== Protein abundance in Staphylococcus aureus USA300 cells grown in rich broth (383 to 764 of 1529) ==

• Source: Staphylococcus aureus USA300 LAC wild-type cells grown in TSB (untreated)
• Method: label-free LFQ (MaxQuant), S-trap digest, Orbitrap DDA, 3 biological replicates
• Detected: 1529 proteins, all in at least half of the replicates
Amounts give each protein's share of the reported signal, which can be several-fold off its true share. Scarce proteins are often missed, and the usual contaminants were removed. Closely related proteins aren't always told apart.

• SAUSA300_0486 (Polyribonucleotide nucleotidyltransferase) [490 ppm]
• SAUSA300_1086 (Putative cell-division initiation protein) [480 ppm]
• SAUSA300_1904 (Uncharacterized protein) [480 ppm]
• SAUSA300_2143 (DUF2273 domain-containing protein) [480 ppm]
• SAUSA300_1118 (Alkaline shock protein 23) [480 ppm]
• SAUSA300_2235 (Iron compound ABC transporter, iron compound-binding protein) [480 ppm]
• SAUSA300_0769 (Putative lipoprotein) [470 ppm]
• asd (Aspartate-semialdehyde dehydrogenase) [470 ppm]
• grpE (Protein GrpE) [470 ppm]
• saeS (Histidine protein kinase SaeS) [470 ppm]
• tarJ (Ribulose-5-phosphate reductase) [470 ppm]
• atpF (ATP synthase subunit b) [470 ppm]
• SAUSA300_1523 (Putative pyruvate, phosphate dikinase regulatory protein) [470 ppm]
• nadE (NH(3)-dependent NAD(+) synthetase) [470 ppm]
• atpH (ATP synthase subunit delta) [460 ppm]
• SAUSA300_1450 (Oxidoreductase, aldo/keto reductase family) [460 ppm]
• pepT (Peptidase T) [460 ppm]
• phoP (Alkaline phosphatase synthesis transcriptional regulatory protein PhoP) [460 ppm]
• pnbA (Carboxylic ester hydrolase) [460 ppm]
• lacG (6-phospho-beta-galactosidase) [450 ppm]
• nagD (Acid sugar phosphatase) [450 ppm]
• SAUSA300_1448 (Transcriptional regulator, Fur family) [450 ppm]
• fabZ (3-hydroxyacyl-[acyl-carrier-protein] dehydratase FabZ) [450 ppm]
• SAUSA300_1654 (Uncharacterized peptidase SAUSA300_1654) [450 ppm]
• rpoE (Probable DNA-directed RNA polymerase subunit delta) [440 ppm]
• uvrA (UvrABC system protein A) [440 ppm]
• SAUSA300_2473 (Abhydrolase_3 domain-containing protein) [440 ppm]
• sufS (Probable cysteine desulfurase) [440 ppm]
• ftsY (Signal recognition particle receptor FtsY) [440 ppm]
• ffh (Signal recognition particle protein) [440 ppm]
• SAUSA300_2315 (Uncharacterized lipoprotein SAUSA300_2315) [440 ppm]
• plsX (Phosphate acyltransferase) [430 ppm]
• SAUSA300_2328 (DUF4889 domain-containing protein) [430 ppm]
• SAUSA300_0789 (Putative thioredoxin) [430 ppm]
• hutG (Formimidoylglutamase) [430 ppm]
• murG (UDP-N-acetylglucosamine--N-acetylmuramyl-(pentapeptide) pyrophosphoryl-undecaprenol N-acetylglucosamine transferase) [430 ppm]
• lipA (Lipoyl synthase) [430 ppm]
• rsbV (Anti-sigma factor antagonist) [430 ppm]
• SAUSA300_0251 (Putative teichoic acid biosynthesis protein) [430 ppm]
• thrC (Threonine synthase) [420 ppm]
• pyrF (Orotidine 5'-phosphate decarboxylase) [420 ppm]
• scrB (Sucrose-6-phosphate hydrolase) [420 ppm]
• SAUSA300_0649 (DUF47 domain-containing protein) [420 ppm]
• sodM (Superoxide dismutase [Mn/Fe] 2) [420 ppm]
• thyA (Thymidylate synthase) [420 ppm]
• azo1 (FMN-dependent NADPH-azoreductase) [420 ppm]
• SAUSA300_0383 (DNA-binding protein) [410 ppm]
• secF (Multifunctional fusion protein) [410 ppm]
• SAUSA300_2327 (Putative_PNPOx domain-containing protein) [410 ppm]
• SAUSA300_0841 (Pyr_redox_2 domain-containing protein) [410 ppm]
• SAUSA300_0589 (Aldo/keto reductase family protein) [410 ppm]
• map (Methionine aminopeptidase) [410 ppm]
• glk (Glucokinase) [410 ppm]
• SAUSA300_0107 (Na/Pi cotransporter family protein) [400 ppm]
• SAUSA300_1590 ((p)ppGpp synthase) [400 ppm]
• cvfC (Conserved virulence factor C) [390 ppm]
• SAUSA300_1863 (YtxH domain-containing protein) [390 ppm]
• smc (Chromosome partition protein Smc) [390 ppm]
• fbp (Fructose-1,6-bisphosphatase class 3) [390 ppm]
• SAUSA300_1299 (TelA-like protein SAUSA300_1299) [390 ppm]
• SAUSA300_0419 (Uncharacterized lipoprotein SAUSA300_0419) [390 ppm]
• SAUSA300_0753 (Epimerase family protein SAUSA300_0753) [380 ppm]
• SAUSA300_2529 (3-dmu-9_3-mt domain-containing protein) [380 ppm]
• rho (Transcription termination factor Rho) [380 ppm]
• metE (5-methyltetrahydropteroyltriglutamate--homocysteine methyltransferase) [380 ppm]
• SAUSA300_1687 (FtsK/SpoIIIE family protein) [380 ppm]
• SAUSA300_1894 (Nicotinate phosphoribosyltransferase) [380 ppm]
• SAUSA300_1864 (Putative membrane protein) [380 ppm]
• yajC (Preprotein translocase, YajC subunit) [380 ppm]
• copB (Probable copper-transporting P-type ATPase B) [380 ppm]
• glpK (Glycerol kinase) [380 ppm]
• SAUSA300_1793 (Metallophos domain-containing protein) [380 ppm]
• SAUSA300_1658 (N6_Mtase domain-containing protein) [380 ppm]
• cvfB (Conserved virulence factor B) [370 ppm]
• trmFO (Methylenetetrahydrofolate--tRNA-(uracil-5-)-methyltransferase TrmFO) [370 ppm]
• SAUSA300_1261 (Putative glutamyl aminopeptidase) [370 ppm]
• murC (UDP-N-acetylmuramate--L-alanine ligase) [370 ppm]
• glmU (Bifunctional protein GlmU) [360 ppm]
• modA (Molybdenum ABC transporter, molybdenum-binding protein ModA) [360 ppm]
• rny (Ribonuclease Y) [360 ppm]
• SAUSA300_0544 (Hydrolase, haloacid dehalogenase-like family) [360 ppm]
• SAUSA300_2317 (Putative zinc-binding dehydrogenase) [360 ppm]
• parC (DNA topoisomerase 4 subunit A) [360 ppm]
• SAUSA300_1624 (MutT/nudix family protein) [360 ppm]
• SAUSA300_0930 (Lipoate--protein ligase) [350 ppm]
• SAUSA300_1787 (HIT family protein) [350 ppm]
• SAUSA300_2576 (Phosphotransferase system, fructose-specific IIABC component) [350 ppm]
• SAUSA300_1323 (Nfu_N domain-containing protein) [350 ppm]
• gtaB (UTP--glucose-1-phosphate uridylyltransferase) [350 ppm]
• SAUSA300_1240 (UPF0154 protein SAUSA300_1240) [350 ppm]
• SAUSA300_0517 (Putative TrmH family tRNA/rRNA methyltransferase) [350 ppm]
• SAUSA300_1197 (Glutathione peroxidase) [350 ppm]
• SAUSA300_0939 (Glycosyl transferase, group 1 family protein) [340 ppm]
• mupG (6-phospho-N-acetylmuramidase) [340 ppm]
• folE2 (GTP cyclohydrolase FolE2) [340 ppm]
• lepA (Elongation factor 4) [340 ppm]
• sun (16S rRNA m5C967 methyltransferase) [340 ppm]
• rpmF (Large ribosomal subunit protein bL32) [340 ppm]
• SAUSA300_0692 (DoxX family protein) [340 ppm]
• hisS (Histidine--tRNA ligase) [330 ppm]
• hslO (33 kDa chaperonin) [330 ppm]
• rpsT (Small ribosomal subunit protein bS20) [330 ppm]
• SAUSA300_2504 (Acyltransferase) [330 ppm]
• SAUSA300_1465 (2-oxoisovalerate dehydrogenase, E1 component, beta subunit) [330 ppm]
• mscL (Large-conductance mechanosensitive channel) [330 ppm]
• SAUSA300_2447 (DUF2188 domain-containing protein) [330 ppm]
• rnr (Ribonuclease R) [330 ppm]
• SAUSA300_0247 (Putative teichoic acid biosynthesis protein B) [320 ppm]
• SAUSA300_2094 (EVE domain-containing protein) [320 ppm]
• SAUSA300_0136 (Cell wall surface anchor family protein) [320 ppm]
• cshB (DEAD-box ATP-dependent RNA helicase CshB) [310 ppm]
• dltD (Protein DltD) [310 ppm]
• gmk (Guanylate kinase) [310 ppm]
• hemH (Coproporphyrin III ferrochelatase) [310 ppm]
• manA (Mannose-6-phosphate isomerase) [310 ppm]
• SAUSA300_1229 (Hydrolase, haloacid dehalogenase-like family) [310 ppm]
• spsB (Signal peptidase I) [300 ppm]
• hsdM (Site-specific DNA-methyltransferase (adenine-specific)) [300 ppm]
• ligA (DNA ligase) [300 ppm]
• SAUSA300_1800 (Ribosomal large subunit pseudouridine synthase, RluD subfamily) [300 ppm]
• SAUSA300_1223 (NERD domain-containing protein) [300 ppm]
• fmt (Methionyl-tRNA formyltransferase) [300 ppm]
• purR (Pur operon repressor) [300 ppm]
• murB (UDP-N-acetylenolpyruvoylglucosamine reductase) [300 ppm]
• aroC (Chorismate synthase) [300 ppm]
• msrB (Peptide methionine sulfoxide reductase MsrB) [300 ppm]
• hutH (Histidine ammonia-lyase) [290 ppm]
• rex (Redox-sensing transcriptional repressor Rex) [290 ppm]
• recN (DNA repair protein RecN) [290 ppm]
• epiF (Lantibiotic epidermin immunity protein F) [290 ppm]
• SAUSA300_2102 (Haloacid dehalogenase-like hydrolase) [290 ppm]
• isaA (Probable transglycosylase IsaA) [290 ppm]
• fabH (Beta-ketoacyl-[acyl-carrier-protein] synthase III) [290 ppm]
• hsdR (Type I restriction enzyme R Protein) [280 ppm]
• SAUSA300_2483 (3-hydroxy-3-methylglutaryl coenzyme A reductase) [280 ppm]
• moeA (Molybdopterin molybdenumtransferase) [280 ppm]
• SAUSA300_2259 (Putative transcriptional regulator) [280 ppm]
• SAUSA300_1690 (Putative thioredoxin) [280 ppm]
• murQ (N-acetylmuramic acid 6-phosphate etherase) [270 ppm]
• SAUSA300_1351 (Zinc metallopeptidase) [270 ppm]
• prfC (Peptide chain release factor 3) [270 ppm]
• panC (Pantothenate synthetase) [270 ppm]
• srrB (Sensor protein SrrB) [270 ppm]
• esaA (Type VII secretion system accessory factor EsaA) [270 ppm]
• murI (Glutamate racemase) [270 ppm]
• SAUSA300_1226 (Homoserine dehydrogenase) [270 ppm]
• SAUSA300_0793 (DUF1963 domain-containing protein) [270 ppm]
• mnmG (tRNA uridine 5-carboxymethylaminomethyl modification enzyme MnmG) [270 ppm]
• SAUSA300_1974 (Uncharacterized leukocidin-like protein 1) [270 ppm]
• cbf1 (Cmp-binding-factor 1) [270 ppm]
• SAUSA300_2620 (UPF0312 protein SAUSA300_2620) [270 ppm]
• nfo (Probable endonuclease 4) [260 ppm]
• pheS (Phenylalanine--tRNA ligase alpha subunit) [260 ppm]
• saeR (Response regulator SaeR) [260 ppm]
• nagA (N-acetylglucosamine-6-phosphate deacetylase) [260 ppm]
• proC (Pyrroline-5-carboxylate reductase) [260 ppm]
• SAUSA300_1369 (Pyridine nucleotide-disulfide oxidoreductase) [260 ppm]
• SAUSA300_1172 (Peptidase, M16 family) [260 ppm]
• azoR (FMN-dependent NADH:quinone oxidoreductase) [260 ppm]
• SAUSA300_2257 (DUF1641 domain-containing protein) [260 ppm]
• SAUSA300_1464 (Dihydrolipoamide acetyltransferase component of pyruvate dehydrogenase complex) [260 ppm]
• SAUSA300_1082 (Pyridoxal phosphate homeostasis protein) [260 ppm]
• SAUSA300_0025 (5-nucleotidase family protein) [250 ppm]
• rsbU (Sigma-B regulation protein) [250 ppm]
• SAUSA300_1007 (Inositol monophosphatase family protein) [250 ppm]
• SAUSA300_1463 (Bacilliredoxin SAUSA300_1463) [250 ppm]
• SAUSA300_0721 (Transferrin receptor) [250 ppm]
• murE (UDP-N-acetylmuramoyl-L-alanyl-D-glutamate--L-lysine ligase) [250 ppm]
• hemC (Porphobilinogen deaminase) [250 ppm]
• SAUSA300_0777 (Cold shock protein CspA) [250 ppm]
• coaE (Dephospho-CoA kinase) [250 ppm]
• murF (UDP-N-acetylmuramoyl-tripeptide--D-alanyl-D-alanine ligase) [250 ppm]
• isdA (Iron-regulated surface determinant protein A) [250 ppm]
• fruB (Tagatose-6-phosphate kinase) [250 ppm]
• nusB (Transcription antitermination protein NusB) [240 ppm]
• SAUSA300_1058 (Alpha-hemolysin) [240 ppm]
• SAUSA300_0834 (D-isomer specific 2-hydroxyacid dehydrogenase) [240 ppm]
• parE (DNA topoisomerase 4 subunit B) [240 ppm]
• SAUSA300_2313 (L-lactate permease) [240 ppm]
• metN2 (Methionine import ATP-binding protein MetN 2) [240 ppm]
• SAUSA300_1665 (GAF domain-containing protein) [240 ppm]
• SAUSA300_0089 (tRNA-dihydrouridine synthase) [230 ppm]
• vraR (DNA-binding response regulator) [230 ppm]
• SAUSA300_1583 (Rrf2 family transcriptional regulator) [230 ppm]
• serA (D-3-phosphoglycerate dehydrogenase) [230 ppm]
• rsmH (Ribosomal RNA small subunit methyltransferase H) [230 ppm]
• betA (Oxygen-dependent choline dehydrogenase) [230 ppm]
• mnmA (tRNA-specific 2-thiouridylase MnmA) [230 ppm]
• SAUSA300_2357 (ABC transporter, ATP-binding protein) [230 ppm]
• lipM (Octanoyltransferase LipM) [230 ppm]
• atpC (ATP synthase epsilon chain) [230 ppm]
• SAUSA300_2112 (YbbR-like domain-containing protein) [230 ppm]
• crtN (4,4'-diapophytoene desaturase (4,4'-diaponeurosporene-forming)) [230 ppm]
• SAUSA300_2164 (MAP domain-containing protein) [230 ppm]
• crtP (4,4'-diaponeurosporene oxygenase) [220 ppm]
• ctpA (Probable CtpA-like serine protease) [220 ppm]
• SAUSA300_2400 (Glutamyl-aminopeptidase) [220 ppm]
• alsS (Alpha-acetolactate synthase) [220 ppm]
• SAUSA300_0620 (ABC transporter ATP-binding protein) [220 ppm]
• SAUSA300_1795 (UPF0342 protein SAUSA300_1795) [220 ppm]
• SAUSA300_2140 (D-ornithine--citrate ligase SfnaD) [220 ppm]
• SAUSA300_2255 (Monooxygenase family protein) [220 ppm]
• pcrA (ATP-dependent DNA helicase) [220 ppm]
• SAUSA300_0550 (Glycosyl transferase, group 1 family protein) [220 ppm]
• SAUSA300_2246 (bPH_3 domain-containing protein) [220 ppm]
• sirA (Iron compound ABC transporter, iron compound-binding protein SirA) [210 ppm]
• SAUSA300_1673 (1-acyl-sn-glycerol-3-phosphate acyltransferases) [210 ppm]
• SAUSA300_0637 (Dihydroxyacetone kinase, DhaL subunit) [210 ppm]
• gpsA (Glycerol-3-phosphate dehydrogenase [NAD(P)+]) [210 ppm]
• SAUSA300_0307 (5-nucleotidase, lipoprotein e(P4) family) [210 ppm]
• polC (DNA polymerase III PolC-type) [210 ppm]
• SAUSA300_1965 (Conserved hypothetical phage protein) [210 ppm]
• rpsU (Small ribosomal subunit protein bS21) [210 ppm]
• folP (Dihydropteroate synthase) [210 ppm]
• cmk (Cytidine monophosphate kinase) [210 ppm]
• rqcH (Rqc2 homolog RqcH) [210 ppm]
• tgt (Queuine tRNA-ribosyltransferase) [210 ppm]
• mutS (DNA mismatch repair protein MutS) [210 ppm]
• SAUSA300_0014 (Cyclic-di-AMP phosphodiesterase) [210 ppm]
• trkA (Potassium uptake protein) [200 ppm]
• SAUSA300_0601 (Hydrolase, alpha/beta hydrolase fold family) [200 ppm]
• SAUSA300_0289 (TIGR01741 family protein) [200 ppm]
• accD (Acetyl-coenzyme A carboxylase carboxyl transferase subunit beta) [200 ppm]
• SAUSA300_1230 (Uncharacterized protein) [200 ppm]
• rnc (Ribonuclease 3) [200 ppm]
• SAUSA300_0666 (Cytokinin riboside 5-monophosphate phosphoribohydrolase) [200 ppm]
• fni (Isopentenyl-diphosphate delta-isomerase) [200 ppm]
• infA (Translation initiation factor IF-1) [200 ppm]
• SAUSA300_0556 (SIS domain protein) [200 ppm]
• SAUSA300_1970 (Putative exonuclease) [200 ppm]
• SAUSA300_1090 (Pseudouridine synthase) [200 ppm]
• msrA (Peptide methionine sulfoxide reductase MsrA) [200 ppm]
• SAUSA300_0540 (HAD-superfamily hydrolase, subfamily IA, variant 1) [200 ppm]
• lysA (Diaminopimelate decarboxylase) [200 ppm]
• SAUSA300_1050 (dITP/XTP pyrophosphatase) [200 ppm]
• rplP (Large ribosomal subunit protein uL16) [200 ppm]
• SAUSA300_1321 (Bacilliredoxin SAUSA300_1321) [200 ppm]
• betB (Glycine betaine aldehyde dehydrogenase) [200 ppm]
• SAUSA300_0320 (Triacylglycerol lipase) [200 ppm]
• SAUSA300_1333 (Dynamin N-terminal domain-containing protein) [200 ppm]
• SAUSA300_0382 (Sodium:dicarboxylate symporter family protein) [190 ppm]
• hemE (Uroporphyrinogen decarboxylase) [190 ppm]
• SAUSA300_0079 (Putative lipoprotein) [190 ppm]
• tdcB (L-threonine dehydratase catabolic TdcB) [190 ppm]
• ssb (Single-stranded DNA-binding protein) [190 ppm]
• SAUSA300_1181 (TIGR00282 family metallophosphoesterase) [190 ppm]
• groES (Co-chaperonin GroES) [190 ppm]
• lctP (L-lactate permease) [190 ppm]
• SAUSA300_2403 (Putative lipoprotein) [190 ppm]
• mfd (Transcription-repair-coupling factor) [190 ppm]
• accA (Acetyl-coenzyme A carboxylase carboxyl transferase subunit alpha) [190 ppm]
• aroA (3-phosphoshikimate 1-carboxyvinyltransferase) [190 ppm]
• SAUSA300_1554 (CRM domain-containing protein) [190 ppm]
• nupC (Pyrimidine nucleoside transport protein) [190 ppm]
• ybeY (Endoribonuclease YbeY) [190 ppm]
• ssaA (Secretory antigen SsaA) [190 ppm]
• dnaI (Primosomal protein DnaI) [190 ppm]
• pgcA (Phosphoglucomutase) [190 ppm]
• rimP (Ribosome maturation factor RimP) [190 ppm]
• SAUSA300_1703 (Rhodanese-like domain protein) [190 ppm]
• SAUSA300_1238 (UPF0291 protein SAUSA300_1238) [190 ppm]
• SAUSA300_1171 (Peptidase_M16_C domain-containing protein) [180 ppm]
• guaC (GMP reductase) [180 ppm]
• SAUSA300_2065 (UDP-N-acetylglucosamine 2-epimerase) [180 ppm]
• SAUSA300_1011 (Uncharacterized protein) [180 ppm]
• SAUSA300_1495 (Rhodanese domain-containing protein) [180 ppm]
• glcB (PTS system glucoside-specific EIICBA component) [180 ppm]
• SAUSA300_0874 (Cof-type HAD-IIB family hydrolase) [180 ppm]
• SAUSA300_2213 (AcrB/AcrD/AcrF family protein) [180 ppm]
• SAUSA300_0982 (DUF697 domain-containing protein) [180 ppm]
• folA (Dihydrofolate reductase) [180 ppm]
• SAUSA300_1466 (2-oxoisovalerate dehydrogenase, E1 component, alpha subunit) [180 ppm]
• SAUSA300_2446 (RelA_SpoT domain-containing protein) [180 ppm]
• mtnN (5'-methylthioadenosine/S-adenosylhomocysteine nucleosidase) [180 ppm]
• yidC (Membrane protein insertase YidC) [180 ppm]
• SAUSA300_0740 (HD domain-containing protein) [180 ppm]
• SAUSA300_1556 (Putative GTP-binding protein) [180 ppm]
• rpe (Ribulose-phosphate 3-epimerase) [180 ppm]
• hemG (Coproporphyrinogen III oxidase) [180 ppm]
• SAUSA300_1155 (Zinc metalloprotease) [180 ppm]
• SAUSA300_2296 (Esterase-like protein) [180 ppm]
• rluB (Pseudouridine synthase) [170 ppm]
• SAUSA300_2087 (Peptidase M20 domain-containing protein 2) [170 ppm]
• mvk (Mevalonate kinase) [170 ppm]
• SAUSA300_0592 (HD domain-containing protein) [170 ppm]
• SAUSA300_0733 (DegV family protein) [170 ppm]
• ribF (Riboflavin biosynthesis protein) [170 ppm]
• SAUSA300_1312 (Acetyltransferase, GNAT family) [170 ppm]
• SAUSA300_2431 (Putative helicase) [170 ppm]
• ubiE (Menaquinone biosynthesis methyltransferase ubiE) [170 ppm]
• SAUSA300_1020 (Glycerophosphoryl diester phosphodiesterase family protein) [170 ppm]
• SAUSA300_0042 (Schlafen AlbA-2 domain-containing protein) [170 ppm]
• secY (Protein translocase subunit SecY) [170 ppm]
• SAUSA300_2358 (ABC transporter, permease protein) [170 ppm]
• SAUSA300_0832 (DUF86 domain-containing protein) [170 ppm]
• SAUSA300_0593 (Cytosolic protein) [170 ppm]
• SAUSA300_1519 (GTP cyclohydrolase 1 type 2 homolog) [170 ppm]
• SAUSA300_1336 (THUMP domain-containing protein) [170 ppm]
• SAUSA300_0460 (Protein from nitrogen regulatory protein P-II (GLNB) family) [170 ppm]
• SAUSA300_1478 (Putative lipoprotein) [160 ppm]
• argR (Arginine repressor) [160 ppm]
• SAUSA300_0958 (Transcriptional regulator) [160 ppm]
• SAUSA300_0274 (Uncharacterized protein) [160 ppm]
• SAUSA300_0105 (Peptidase, M20/M25/M40 family) [160 ppm]
• lyrA (Lysostaphin resistance protein A) [160 ppm]
• SAUSA300_0552 (Bacillithiol biosynthesis deacetylase BshB2) [160 ppm]
• SAUSA300_0981 (Class I SAM-dependent rRNA methyltransferase) [160 ppm]
• rpiA (Ribose-5-phosphate isomerase A) [160 ppm]
• esxA (Type VII secretion system extracellular protein A) [160 ppm]
• murT (Lipid II isoglutaminyl synthase (glutamine-hydrolyzing) subunit MurT) [160 ppm]
• SAUSA300_0377 (Putative lipoprotein) [160 ppm]
• SAUSA300_1579 (Aminotransferase, class V) [160 ppm]
• SAUSA300_0952 (Aminotransferase) [160 ppm]
• opuCa (Glycine betaine/carnitine/choline ABC transporter ATP-binding protein) [160 ppm]
• SAUSA300_0283 (Type VII secretion system protein EssC) [160 ppm]
• SAUSA300_1456 (Alpha-amylase) [160 ppm]
• SAUSA300_1710 (Putative lysophospholipase) [160 ppm]
• SAUSA300_1252 (Amino acid carrier protein) [160 ppm]
• rbsK (Ribokinase) [160 ppm]
• SAUSA300_0231 (ABC transporter, substrate-binding protein) [160 ppm]
• alr (Alanine racemase) [150 ppm]
• oppA (Oligopeptide ABC transporter, substrate-binding protein) [150 ppm]
• SAUSA300_2324 (PTS system, sucrose-specific IIBC component) [150 ppm]
• dagK (Diacylglycerol kinase) [150 ppm]
• SAUSA300_1548 (ComE operon protein 2) [150 ppm]
• SAUSA300_1302 (Uncharacterized protein SAUSA300_1302) [150 ppm]
• rpsQ (Small ribosomal subunit protein uS17) [150 ppm]
• SAUSA300_2288 (ABC transporter, ATP-binding protein) [150 ppm]
• SAUSA300_1182 (Pyruvate ferredoxin oxidoreductase, alpha subunit) [150 ppm]
• rpmJ (Large ribosomal subunit protein bL36) [150 ppm]
• SAUSA300_1449 (MutT/nudix family protein) [150 ppm]
• rplR (Large ribosomal subunit protein uL18) [150 ppm]
• SAUSA300_0198 (Sce7725 family protein) [150 ppm]
• SAUSA300_0271 (ABC transporter, ATP-binding protein) [150 ppm]
• pbp3 (Penicillin-binding protein 3) [150 ppm]
• SAUSA300_0301 (TIGR01741 family protein) [150 ppm]
• SAUSA300_0923 (Serine protease HtrA-like) [150 ppm]
• SAUSA300_1740 (DUF4352 domain-containing protein) [150 ppm]
• SAUSA300_2272 (Activator of Hsp90 ATPase homologue 1/2-like C-terminal domain-containing protein) [150 ppm]
• nrdR (Transcriptional repressor NrdR) [150 ppm]
• ureG (Urease accessory protein UreG) [150 ppm]
• SAUSA300_1506 (Thiamine_BP domain-containing protein) [150 ppm]
• SAUSA300_1552 (HD domain-containing protein) [150 ppm]
• dnaX (DNA polymerase III subunit gamma/tau) [150 ppm]
• SAUSA300_0706 (Putative osmoprotectant ABC transporter, ATP-binding protein) [150 ppm]
• SAUSA300_1585 (ThiF domain-containing protein) [150 ppm]
• SAUSA300_2578 (Putative phage infection protein) [140 ppm]
• sbi (Immunoglobulin-binding protein Sbi) [140 ppm]
• SAUSA300_0574 (Phosphomevalonate kinase) [140 ppm]
• sarZ (HTH-type transcriptional regulator SarZ) [140 ppm]
• miaB (tRNA-2-methylthio-N(6)-dimethylallyladenosine synthase) [140 ppm]
• SAUSA300_1560 (Fido domain-containing protein) [140 ppm]
• topA (DNA topoisomerase 1) [140 ppm]
• mreC (Cell shape-determining protein MreC) [140 ppm]
• nfrA (NADPH-dependent oxidoreductase) [140 ppm]
• apt (Adenine phosphoribosyltransferase) [140 ppm]
• SAUSA300_0468 (Hydrolase, TatD family) [140 ppm]
• SAUSA300_1258 (Tautomerase) [140 ppm]
• SAUSA300_1884 (CamS sex pheromone cAM373) [140 ppm]
• truB (tRNA pseudouridine synthase B) [140 ppm]
• moaB (Molybdenum cofactor biosynthesis protein B) [140 ppm]
• SAUSA300_1248 (Uncharacterized protein SAUSA300_1248) [140 ppm]
• dapH (2,3,4,5-tetrahydropyridine-2,6-dicarboxylate N-acetyltransferase) [140 ppm]
• SAUSA300_2525 (Fructosamine kinase family protein) [140 ppm]
• SAUSA300_2460 (Acetyltransferase family protein) [140 ppm]
• accB (Biotin carboxyl carrier protein of acetyl-CoA carboxylase) [140 ppm]
• dnaJ (Chaperone protein DnaJ) [140 ppm]
• SAUSA300_2267 (Hydrolase, haloacid dehalogenase-like family) [140 ppm]
• SAUSA300_1906 (DUF4097 domain-containing protein) [140 ppm]
• coaBC (Coenzyme A biosynthesis bifunctional protein CoaBC) [140 ppm]
• arlR (Response regulator ArlR) [140 ppm]
• adhE (Aldehyde-alcohol dehydrogenase) [140 ppm]
• egtUBC (Probable ergothioneine transporter EgtUBC) [130 ppm]
• rsmA (Ribosomal RNA small subunit methyltransferase A) [130 ppm]
• SAUSA300_0195 (RpiR family transcriptional regulator) [130 ppm]
• SAUSA300_2643 (Putative chromosome partioning protein, ParB family) [130 ppm]
• pknB (Non-specific serine/threonine protein kinase) [130 ppm]
• SAUSA300_2083 (Acetyltransferase, GNAT family) [130 ppm]
• SAUSA300_1692 (PepSY domain-containing protein) [130 ppm]
• bshC (Putative cysteine ligase BshC) [130 ppm]
• SAUSA300_0003 (S4 RNA-binding domain-containing protein) [130 ppm]
• SAUSA300_2236 (Acyl-CoA dehydrogenase) [130 ppm]